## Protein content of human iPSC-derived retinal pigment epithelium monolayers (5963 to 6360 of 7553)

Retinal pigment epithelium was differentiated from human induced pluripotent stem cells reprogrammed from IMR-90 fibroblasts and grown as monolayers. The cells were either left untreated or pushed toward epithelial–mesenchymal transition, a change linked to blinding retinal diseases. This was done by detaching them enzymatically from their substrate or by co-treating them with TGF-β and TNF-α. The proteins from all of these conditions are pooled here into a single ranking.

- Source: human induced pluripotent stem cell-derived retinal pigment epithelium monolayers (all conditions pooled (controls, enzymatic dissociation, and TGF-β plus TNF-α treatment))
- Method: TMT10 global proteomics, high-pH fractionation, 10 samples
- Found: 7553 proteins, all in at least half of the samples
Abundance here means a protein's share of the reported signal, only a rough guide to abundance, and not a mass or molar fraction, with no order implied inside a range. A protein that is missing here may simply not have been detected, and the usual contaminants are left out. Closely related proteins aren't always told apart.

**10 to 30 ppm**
- ABHD6
- ADPRH
- AEBP2
- AGA
- AGAP1
- ALDH3B1/ALDH3B2
- ALG11
- ALG8
- ANGPTL7
- ANTXR1
- ANXA8L1/ANXA8
- AP5B1
- ARHGEF5
- ARMCX1
- ARSD
- ATP2B3
- BACE2
- BAG4
- BCL6
- BICRAL
- BMP6
- C5orf22
- CACNA1H
- CADM2
- CAMKMT
- CCDC97
- CD302
- CDK5RAP2
- CENPA
- CHML
- CKS1B
- CLP1
- CLUAP1
- CNNM4
- CNTNAP1
- COQ3
- COQ8B
- CREBZF
- CRTAC1
- CUEDC2
- DGAT1
- DGCR8
- DGKA
- DHFR
- DHX57
- DMAC2
- DNM1
- DNMBP
- DYNC1I1
- EDEM3
- EEIG1
- ELAVL2/ELAVL4
- ELOVL5
- ELOVL7
- EMID1
- EPHA2
- EXOSC8
- FAM168A
- FAM171B
- FEM1B
- FGF13/FGF12
- FOXRED1
- FRMD4B
- GAN
- GET4
- GLUD2
- GRID2
- HIRIP3
- HLA-B
- IL18
- LAD1
- LCP1
- LDB1
- LHX2
- LIG4
- LMBRD1
- LONP2
- LPL
- LRRC8C
- LSM14B
- LTV1
- MAEA
- MAN1A2
- MAN2A2
- MAP2K7
- MAP3K11
- MAPDA
- MARVELD2
- MCAM
- MED29
- MGRN1
- MPP7
- MRPL18
- MRPL24
- MTA3
- MTFR1
- MTRES1
- NCAPG
- NFIL3
- NMRAL1
- NOL7
- NOP16
- NUBPL
- ORC4
- PANK3
- PARP9
- PBK
- PCDH1
- PFKFB4
- PHACTR1
- PHF1
- PHKG2
- PHLDB2
- PIAS1
- POLD2
- POLE3
- POLG2
- POLR3A
- PPCDC
- PPP2CB
- PRC1
- PRKD3
- PRR5
- PTPN21
- RBM7
- RCAN1
- RCL1
- REPS2
- REV3L
- RGPD4
- RNF141
- ROBO2
- RRAD
- SAP130
- SAR1B
- SCOC
- SELENOM
- SGF29
- SLC25A36
- SLC49A4
- SLC7A2
- SLC9A6
- SLIT2
- SMG7
- SMPDL3B
- SP1
- SQLE
- SRF
- ST3GAL4
- SYNPO
- TAF4
- TAOK3
- TBC1D22A
- TBC1D30
- TBC1D9
- TCTN3
- TECPR1
- TMEM104
- TMEM135
- TMEM141
- TMEM167B
- TMEM68
- TOR3A
- TRADD
- TRIM27
- TRMT1
- TXNL4A
- UBE2A
- UBE2E2
- UBXN2B
- UNC5B
- UNG
- UVSSA
- WASHC3
- WDR41
- XIRP1
- ZBTB4
- ZBTB40
- ZEB1
- ZFAND3
- ZFPM1
- ZNF219
- ZNF280C
- ZNF397
- ZNF644
- ZNF804B

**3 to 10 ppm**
- ABCB8
- ACP6
- AKAP7
- ANKRD12
- ANKRD54
- ANKZF1
- ARL5A/ARL5B
- ATG4A
- ATP11A
- BCAR3
- BCL11A
- BOK
- BORCS8
- C14orf119
- C3orf38
- CBS
- CDK2AP1/CDK2AP2
- CDK7
- CDK8/CDK19
- CDKAL1
- CDKN1A
- CDO1
- CEND1
- CENPC
- CEP44
- CEP68
- CEP83
- CHAF1A
- CHAT
- CHCHD5
- CHPF
- CLCN2
- CLIC3
- CLMN
- CMC2
- COL11A1
- CPNE2
- CSF1
- CSNK1D
- CTDNEP1
- CYB561
- DCHS1
- DHRS13
- DHX40
- DLG3
- DTD2
- EAPP
- EFHD1
- EIF2D
- ELP5
- EMILIN1
- EMILIN2
- ENDOG
- ERC2
- ETNK1
- FAM177A1
- FAM210A
- FDX2
- FEZ2
- FGFR1
- FHIP2B
- FHOD1
- FITM2
- FMN2
- FOXJ2
- FOXP1
- FUNDC1
- GBP4
- GEMIN2
- GEMIN6
- GFRA2
- GNB1L
- GNL3L
- GNPTG
- GPAT4
- HACD2
- HAUS6
- HBP1
- HIVEP1
- HOGA1
- HYCC2
- INTS14
- INTS15
- INTS8
- JAGN1
- K7ESF4 (Uncharacterized protein)
- KBTBD6
- KCTD18
- KDM1B
- KLHL9
- KMT2C
- L3MBTL3
- LARP1B
- LMO7
- LRIG1
- MAD2L1BP
- MAGI1
- MAN1A1
- MARF1
- MAST3
- MAT1A
- MBD2
- MED6
- MIF4GD
- MOG
- MPG
- MRPL58
- MRPS11
- MRPS25
- MSRB3
- MTARC1
- MTHFD2L
- MYADM
- NCOA4
- NEBL
- NEK4
- NFATC1
- NFYB
- NGDN
- NOTCH1
- NR2F6
- NSMCE1
- NTN4
- NUDT11
- OPHN1
- OSGEPL1
- PCNX3
- PDK1
- PEG10
- PEX2
- PEX7
- PIBF1
- PIGK
- PIK3CB
- PLAU
- PLEKHM3
- PMS2
- POP4
- PPM1E
- PPP1R3F
- PRPF18
- PTEN
- PURG
- PYCARD
- RAB11FIP4
- RAB4B
- RAP2A
- RAPGEF6
- RASSF2
- RBM23
- RCCD1
- RELB
- RGL1
- RGS12
- RIOK3
- RIOX2
- RNF11
- RNF7
- ROGDI
- RPL7L1
- RPP38
- RPUSD2
- RTN4IP1
- RUSC2
- SARG
- SDHAF4
- SERGEF
- SH3RF1
- SLC12A6
- SLC18B1
- SLC25A25
- SLC2A8
- SLC38A2
- SLC7A6
- SMG6
- SMOC2
- SMPD1
- SNX14
- SRGAP3
- STXBP6
- SUZ12
- SYT1
- TAF12
- TCP11L1
- TDP2
- TFB2M
- TFPT
- THEM4
- TIAM1
- TMEM131
- TMEM181
- TMEM222
- TMEM59
- TPCN1
- TPX2
- TUBGCP6
- UGT2B17/UGT2B15
- UPP1
- URB2
- USP20
- UTP11
- VMA22
- WWP1
- XPR1
- ZDHHC13
- ZFAND6
- ZFYVE27
- ZFYVE9
- ZNF3
- ZNF451
- ZNF740
- ZYG11B